**Saccharomyces cerevisiae THO complex subunit 2 (THO2)**

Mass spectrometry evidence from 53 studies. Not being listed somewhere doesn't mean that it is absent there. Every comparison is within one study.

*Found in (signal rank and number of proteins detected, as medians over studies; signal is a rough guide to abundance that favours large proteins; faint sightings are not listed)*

- meiotic cells — no. 1400 of 2600 (1 study)
- cultured cells — no. 1700 of 3700 (47 studies, middle half 1200 to 2000)

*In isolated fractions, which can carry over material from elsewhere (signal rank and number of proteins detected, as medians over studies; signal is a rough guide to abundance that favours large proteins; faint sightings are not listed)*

- cultured cells, nucleus — no. 290 of 3400 (1 study)
- cultured cells, chromatin — no. 440 of 4300 (2 studies, 380 to 500)
- cultured cells, crude membranes — no. 640 of 3500 (1 study)
- cultured cells, carbonate-washed membranes — no. 640 of 2900 (1 study)

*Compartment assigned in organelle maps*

- nucleus — yeast cells

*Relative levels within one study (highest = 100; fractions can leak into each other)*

- fractions of cultured cells: 78,000 g pellet 100, 24,000 g pellet 70, 1,000 g pellet 65, 3,000 g pellet 53, down to cytosol 40

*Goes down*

- nitrogen limitation (C/N 30) vs carbon limitation [Saccharomyces cerevisiae chemostat cultures at dilution rate 0.2 per hour]: 1.5-fold (n=2)
- nitrogen limitation (C/N 50) vs carbon limitation [Saccharomyces cerevisiae chemostat cultures at dilution rate 0.2 per hour]: 1.6-fold (n=2)
- Zeocin vs untreated, in wild-type cells [chromatin fraction of alpha-factor G1-arrested Saccharomyces cerevisiae cells]: 1.6-fold (n=3)
- 42 °C for 60 min vs 25 °C, wild type [Saccharomyces cerevisiae cells]: quantified only in WT soluble 25C (n=3)

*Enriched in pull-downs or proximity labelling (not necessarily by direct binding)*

- telomeric DNA bait vs control DNA bait pull-down [pull-downs with DNA baits from soluble protein extracts of telomerase-negative (tlc1) Saccharomyces cerevisiae cells at senescence]: 44-fold (n=4)
- eGFP-Atg8 pull-down vs untagged control [anti-GFP pull-downs from rapamycin-treated Saccharomyces cerevisiae cells]: quantified only in eGFP-Atg8 bait (n=4)